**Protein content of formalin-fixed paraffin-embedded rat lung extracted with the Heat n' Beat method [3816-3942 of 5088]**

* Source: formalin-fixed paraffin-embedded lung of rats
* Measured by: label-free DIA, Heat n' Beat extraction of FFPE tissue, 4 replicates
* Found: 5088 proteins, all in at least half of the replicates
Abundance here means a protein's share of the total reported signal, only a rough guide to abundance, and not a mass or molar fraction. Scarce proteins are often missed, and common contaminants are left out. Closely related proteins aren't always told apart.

{"symbol": "Arglu1", "name": "Arginine and glutamate-rich protein 1", "abundance (ppm)": 9.6, "found_in": "4/4"}
{"symbol": "Dennd10", "name": "DENN domain containing 10", "abundance (ppm)": 9.6, "found_in": "4/4"}
{"symbol": "Fam98a", "name": "Protein FAM98A", "abundance (ppm)": 9.6, "found_in": "4/4"}
{"symbol": "Exoc3", "name": "Exocyst complex component 3", "abundance (ppm)": 9.6, "found_in": "4/4"}
{"symbol": "Prkci", "name": "Protein kinase C iota type", "abundance (ppm)": 9.6, "found_in": "4/4"}
{"symbol": "Ldlrap1", "name": "Low density lipoprotein receptor adapter protein 1", "abundance (ppm)": 9.6, "found_in": "4/4"}
{"symbol": "Bcl2l13", "name": "Bcl2-like 13", "abundance (ppm)": 9.6, "found_in": "4/4"}
{"symbol": "Col6a4", "name": "Collagen, type VI, alpha 4", "abundance (ppm)": 9.6, "found_in": "4/4"}
{"symbol": "Shtn1", "name": "Shootin-1", "abundance (ppm)": 9.6, "found_in": "4/4"}
{"symbol": "Scyl1", "name": "N-terminal kinase-like protein", "abundance (ppm)": 9.5, "found_in": "4/4"}
{"symbol": "Shoc2", "name": "Leucine-rich repeat protein SHOC-2", "abundance (ppm)": 9.5, "found_in": "4/4"}
{"symbol": "Aif1", "name": "Allograft inflammatory factor 1", "abundance (ppm)": 9.5, "found_in": "4/4"}
{"symbol": "Ahctf1", "name": "AT hook containing transcription factor 1", "abundance (ppm)": 9.5, "found_in": "4/4"}
{"symbol": "Traf2", "name": "TNF receptor-associated factor", "abundance (ppm)": 9.5, "found_in": "4/4"}
{"symbol": "Inpp5f", "name": "Inositol polyphosphate-5-phosphatase F", "abundance (ppm)": 9.5, "found_in": "4/4"}
{"symbol": "Acsf3", "name": "Acyl-CoA synthetase family member 3", "abundance (ppm)": 9.5, "found_in": "4/4"}
{"symbol": "Mrps5", "name": "Small ribosomal subunit protein uS5m", "abundance (ppm)": 9.5, "found_in": "3/4"}
{"symbol": "Rnf126", "name": "", "abundance (ppm)": 9.5, "found_in": "4/4"}
{"symbol": "Baiap2", "name": "BAR/IMD domain-containing adapter protein 2", "abundance (ppm)": 9.5, "found_in": "4/4"}
{"symbol": "Cds2", "name": "Phosphatidate cytidylyltransferase 2", "abundance (ppm)": 9.5, "found_in": "4/4"}
{"symbol": "Exoc5", "name": "Exocyst complex component 5", "abundance (ppm)": 9.5, "found_in": "4/4"}
{"symbol": "Sdf2", "name": "Stromal cell derived factor 2", "abundance (ppm)": 9.5, "found_in": "4/4"}
{"symbol": "Efnb2", "name": "", "abundance (ppm)": 9.4, "found_in": "4/4"}
{"symbol": "Ubac1", "name": "Ubiquitin-associated domain-containing protein 1", "abundance (ppm)": 9.4, "found_in": "4/4"}
{"symbol": "Rtf1", "name": "RNA polymerase-associated protein RTF1 homolog", "abundance (ppm)": 9.4, "found_in": "4/4"}
{"symbol": "Tp53i11", "name": "Tumor protein p53-inducible protein 11", "abundance (ppm)": 9.4, "found_in": "4/4"}
{"symbol": "Cog1", "name": "Conserved oligomeric Golgi complex subunit 1", "abundance (ppm)": 9.4, "found_in": "4/4"}
{"symbol": "Eif2b2", "name": "Translation initiation factor eIF2B subunit beta", "abundance (ppm)": 9.4, "found_in": "4/4"}
{"symbol": "Apobr", "name": "Apolipoprotein B receptor", "abundance (ppm)": 9.4, "found_in": "4/4"}
{"symbol": "Fut11", "name": "GDP-fucose protein O-fucosyltransferase 4", "abundance (ppm)": 9.4, "found_in": "4/4"}
{"symbol": "Rabif", "name": "Guanine nucleotide exchange factor MSS4", "abundance (ppm)": 9.4, "found_in": "4/4"}
{"symbol": "Arfgap1", "name": "ADP-ribosylation factor GTPase-activating protein 1", "abundance (ppm)": 9.3, "found_in": "4/4"}
{"symbol": "Trim32", "name": "", "abundance (ppm)": 9.3, "found_in": "3/4"}
{"symbol": "Reps2", "name": "RALBP1 associated Eps domain containing 2", "abundance (ppm)": 9.3, "found_in": "4/4"}
{"symbol": "Rtkn2", "name": "Rhotekin 2", "abundance (ppm)": 9.3, "found_in": "4/4"}
{"symbol": "Syne1", "name": "Spectrin repeat containing nuclear envelope protein 1", "abundance (ppm)": 9.3, "found_in": "4/4"}
{"symbol": "Selenom", "name": "Selenoprotein M", "abundance (ppm)": 9.3, "found_in": "4/4"}
{"symbol": "Mix23", "name": "Protein MIX23", "abundance (ppm)": 9.3, "found_in": "4/4"}
{"symbol": "Creg1", "name": "Cellular repressor of E1A-stimulated genes 1", "abundance (ppm)": 9.3, "found_in": "4/4"}
{"symbol": "Dhrs7b", "name": "Dehydrogenase/reductase SDR family member 7B", "abundance (ppm)": 9.3, "found_in": "4/4"}
{"symbol": "Scyl2", "name": "SCY1-like protein 2", "abundance (ppm)": 9.3, "found_in": "4/4"}
{"symbol": "Uaca", "name": "Uveal autoantigen with coiled-coil domains and ankyrin repeats", "abundance (ppm)": 9.3, "found_in": "4/4"}
{"symbol": "Tekt1", "name": "Tektin-1", "abundance (ppm)": 9.3, "found_in": "4/4"}
{"symbol": "Ajuba", "name": "LIM domain-containing protein ajuba", "abundance (ppm)": 9.3, "found_in": "4/4"}
{"symbol": "Inpp5k", "name": "Inositol polyphosphate-5-phosphatase K", "abundance (ppm)": 9.3, "found_in": "4/4"}
{"symbol": "Ubap2", "name": "Ubiquitin-associated protein 2", "abundance (ppm)": 9.3, "found_in": "4/4"}
{"symbol": "Sema3e", "name": "Semaphorin 3E", "abundance (ppm)": 9.3, "found_in": "4/4"}
{"symbol": "Spp2", "name": "Secreted phosphoprotein 24", "abundance (ppm)": 9.3, "found_in": "4/4"}
{"symbol": "Golim4", "name": "Golgi integral membrane protein 4", "abundance (ppm)": 9.2, "found_in": "4/4"}
{"symbol": "Map7", "name": "Microtubule-associated protein 7", "abundance (ppm)": 9.2, "found_in": "4/4"}
{"symbol": "Dcp1a", "name": "5'-(N(7)-methylguanosine 5'-triphospho)-[mRNA] hydrolase", "abundance (ppm)": 9.2, "found_in": "4/4"}
{"symbol": "Tubgcp2", "name": "", "abundance (ppm)": 9.2, "found_in": "4/4"}
{"symbol": "Pctp", "name": "Phosphatidylcholine transfer protein", "abundance (ppm)": 9.2, "found_in": "3/4"}
{"symbol": "Cnot2", "name": "", "abundance (ppm)": 9.2, "found_in": "4/4"}
{"symbol": "Pik3c3", "name": "Phosphatidylinositol 3-kinase catalytic subunit type 3", "abundance (ppm)": 9.2, "found_in": "4/4"}
{"symbol": "Papss2", "name": "", "abundance (ppm)": 9.2, "found_in": "4/4"}
{"symbol": "Tcte1", "name": "Dynein regulatory complex subunit 5", "abundance (ppm)": 9.2, "found_in": "3/4"}
{"symbol": "Myd88", "name": "Myeloid differentiation primary response protein MyD88", "abundance (ppm)": 9.2, "found_in": "4/4"}
{"symbol": "Txndc9", "name": "Thioredoxin domain-containing protein 9", "abundance (ppm)": 9.2, "found_in": "4/4"}
{"symbol": "Ppp1r11", "name": "E3 ubiquitin-protein ligase PPP1R11", "abundance (ppm)": 9.1, "found_in": "4/4"}
{"symbol": "Sncb", "name": "Beta-synuclein", "abundance (ppm)": 9.1, "found_in": "4/4"}
{"symbol": "Thoc3", "name": "", "abundance (ppm)": 9.1, "found_in": "4/4"}
{"symbol": "Gucy1a2", "name": "Guanylate cyclase soluble subunit alpha-2", "abundance (ppm)": 9.1, "found_in": "4/4"}
{"symbol": "Mrpl15", "name": "Large ribosomal subunit protein uL15m", "abundance (ppm)": 9.1, "found_in": "4/4"}
{"symbol": "Txnrd2", "name": "Thioredoxin reductase 2, mitochondrial", "abundance (ppm)": 9.1, "found_in": "4/4"}
{"symbol": "Rragc", "name": "Ras-related GTP-binding protein", "abundance (ppm)": 9.1, "found_in": "4/4"}
{"symbol": "Asap1", "name": "Arf-GAP with SH3 domain, ANK repeat and PH domain-containing protein 1", "abundance (ppm)": 9.1, "found_in": "4/4"}
{"symbol": "Naa11", "name": "N-alpha-acetyltransferase 11", "abundance (ppm)": 9, "found_in": "4/4"}
{"symbol": "Comtd1", "name": "Catechol-O-methyltransferase domain containing 1", "abundance (ppm)": 9, "found_in": "4/4"}
{"symbol": "Q6AY72", "name": "UPF0449 protein C19orf25 homolog", "abundance (ppm)": 9, "found_in": "4/4"}
{"symbol": "Rbm10", "name": "RNA-binding protein 10", "abundance (ppm)": 9, "found_in": "4/4"}
{"symbol": "Rnf213", "name": "Ring finger protein 213", "abundance (ppm)": 9, "found_in": "4/4"}
{"symbol": "Nudt9", "name": "ADP-ribose pyrophosphatase, mitochondrial", "abundance (ppm)": 9, "found_in": "4/4"}
{"symbol": "Ppp3cc", "name": "", "abundance (ppm)": 9, "found_in": "4/4"}
{"symbol": "Lactb", "name": "Serine beta-lactamase-like protein LACTB, mitochondrial", "abundance (ppm)": 9, "found_in": "4/4"}
{"symbol": "Tor1aip2", "name": "Torsin-1A-interacting protein 2", "abundance (ppm)": 9, "found_in": "4/4"}
{"symbol": "Elmo3", "name": "Engulfment and cell motility protein 3", "abundance (ppm)": 9, "found_in": "4/4"}
{"symbol": "Ndufb8", "name": "", "abundance (ppm)": 9, "found_in": "4/4"}
{"symbol": "Bcl2l1", "name": "Bcl-2-like protein 1", "abundance (ppm)": 9, "found_in": "4/4"}
{"symbol": "Hspb8", "name": "Heat shock protein beta-8", "abundance (ppm)": 9, "found_in": "4/4"}
{"symbol": "Slc43a1", "name": "Solute carrier family 43 member 1", "abundance (ppm)": 9, "found_in": "4/4"}
{"symbol": "Odf2", "name": "Outer dense fiber protein 2", "abundance (ppm)": 9, "found_in": "4/4"}
{"symbol": "Ndufb7", "name": "NADH dehydrogenase [ubiquinone] 1 beta subcomplex subunit 7", "abundance (ppm)": 9, "found_in": "4/4"}
{"symbol": "Zbtb20", "name": "", "abundance (ppm)": 9, "found_in": "4/4"}
{"symbol": "Pcnt", "name": "Pericentrin", "abundance (ppm)": 9, "found_in": "4/4"}
{"symbol": "Slc9a1", "name": "Sodium/hydrogen exchanger 1", "abundance (ppm)": 9, "found_in": "4/4"}
{"symbol": "Gatad2a", "name": "GATA zinc finger domain containing 2A", "abundance (ppm)": 9, "found_in": "4/4"}
{"symbol": "Tln2", "name": "", "abundance (ppm)": 9, "found_in": "4/4"}
{"symbol": "Ssu72", "name": "RNA polymerase II subunit A C-terminal domain phosphatase SSU72", "abundance (ppm)": 8.9, "found_in": "4/4"}
{"symbol": "Itpkb", "name": "Inositol-trisphosphate 3-kinase B", "abundance (ppm)": 8.9, "found_in": "4/4"}
{"symbol": "Oxsm", "name": "3-oxoacyl-[acyl-carrier-protein] synthase, mitochondrial", "abundance (ppm)": 8.9, "found_in": "4/4"}
{"symbol": "Dnah2", "name": "Dynein axonemal heavy chain 2", "abundance (ppm)": 8.9, "found_in": "2/4"}
{"symbol": "Tbc1d9b", "name": "", "abundance (ppm)": 8.9, "found_in": "4/4"}
{"symbol": "Arfgef1", "name": "Brefeldin A-inhibited guanine nucleotide-exchange protein 1", "abundance (ppm)": 8.9, "found_in": "4/4"}
{"symbol": "Rps2-ps17", "name": "40S ribosomal protein S2", "abundance (ppm)": 8.9, "found_in": "4/4"}
{"symbol": "Papola", "name": "Poly(A) polymerase", "abundance (ppm)": 8.9, "found_in": "4/4"}
{"symbol": "Fcsk", "name": "Fucose kinase", "abundance (ppm)": 8.9, "found_in": "4/4"}
{"symbol": "Ik", "name": "Protein Red", "abundance (ppm)": 8.9, "found_in": "4/4"}
{"symbol": "Lrch1", "name": "Leucine rich repeats and calponin homology domain containing 1", "abundance (ppm)": 8.9, "found_in": "4/4"}
{"symbol": "Mfap1al1", "name": "Microfibrillar-associated protein 1A like 1", "abundance (ppm)": 8.9, "found_in": "4/4"}
{"symbol": "Borcs5", "name": "BLOC-1-related complex subunit 5", "abundance (ppm)": 8.9, "found_in": "4/4"}
{"symbol": "Mmrn1", "name": "Multimerin-1", "abundance (ppm)": 8.9, "found_in": "4/4"}
{"symbol": "Pbld", "name": "Phenazine biosynthesis-like domain-containing protein", "abundance (ppm)": 8.9, "found_in": "4/4"}
{"symbol": "Myo9b", "name": "Unconventional myosin-IXb", "abundance (ppm)": 8.9, "found_in": "4/4"}
{"symbol": "Arvcf", "name": "Splicing regulator ARVCF", "abundance (ppm)": 8.9, "found_in": "4/4"}
{"symbol": "Ptk2b", "name": "Protein-tyrosine kinase 2-beta", "abundance (ppm)": 8.8, "found_in": "4/4"}
{"symbol": "Mif4gd", "name": "MIF4G domain-containing protein", "abundance (ppm)": 8.8, "found_in": "4/4"}
{"symbol": "Parp4", "name": "Poly [ADP-ribose] polymerase", "abundance (ppm)": 8.8, "found_in": "4/4"}
{"symbol": "Marcksl1", "name": "MARCKS-related protein", "abundance (ppm)": 8.8, "found_in": "4/4"}
{"symbol": "Pold2", "name": "DNA polymerase delta subunit 2", "abundance (ppm)": 8.8, "found_in": "4/4"}
{"symbol": "Scin", "name": "Scinderin", "abundance (ppm)": 8.8, "found_in": "4/4"}
{"symbol": "Nfyc", "name": "Nuclear transcription factor Y subunit gamma", "abundance (ppm)": 8.8, "found_in": "4/4"}
{"symbol": "Slc27a4", "name": "Arachidonate--CoA ligase", "abundance (ppm)": 8.8, "found_in": "4/4"}
{"symbol": "Rps4x-ps13", "name": "Small ribosomal subunit protein eS4", "abundance (ppm)": 8.8, "found_in": "4/4"}
{"symbol": "Usp4", "name": "Ubiquitin carboxyl-terminal hydrolase 4", "abundance (ppm)": 8.8, "found_in": "4/4"}
{"symbol": "Pacs2", "name": "Phosphofurin acidic cluster sorting protein 2", "abundance (ppm)": 8.8, "found_in": "4/4"}
{"symbol": "Cyp2a1", "name": "Cytochrome P450 2A1", "abundance (ppm)": 8.8, "found_in": "4/4"}
{"symbol": "Swi5", "name": "DNA repair protein SWI5 homolog", "abundance (ppm)": 8.8, "found_in": "3/4"}
{"symbol": "Tbc1d13", "name": "TBC1 domain family member 13", "abundance (ppm)": 8.8, "found_in": "4/4"}
{"symbol": "Eif2b1", "name": "Translation initiation factor eIF2B subunit alpha", "abundance (ppm)": 8.7, "found_in": "4/4"}
{"symbol": "Eloa", "name": "Elongin-A", "abundance (ppm)": 8.7, "found_in": "4/4"}
{"symbol": "Ddhd2", "name": "DDHD domain containing 2", "abundance (ppm)": 8.7, "found_in": "4/4"}
{"symbol": "Qtrt2", "name": "Queuine tRNA-ribosyltransferase accessory subunit 2", "abundance (ppm)": 8.7, "found_in": "4/4"}
{"symbol": "Rnf40", "name": "E3 ubiquitin-protein ligase BRE1B", "abundance (ppm)": 8.7, "found_in": "4/4"}
{"symbol": "Bcap29", "name": "", "abundance (ppm)": 8.7, "found_in": "4/4"}
{"symbol": "Dhcr7", "name": "7-dehydrocholesterol reductase", "abundance (ppm)": 8.7, "found_in": "4/4"}
{"symbol": "Cfap300", "name": "Cilia- and flagella-associated protein 300", "abundance (ppm)": 8.7, "found_in": "2/4"}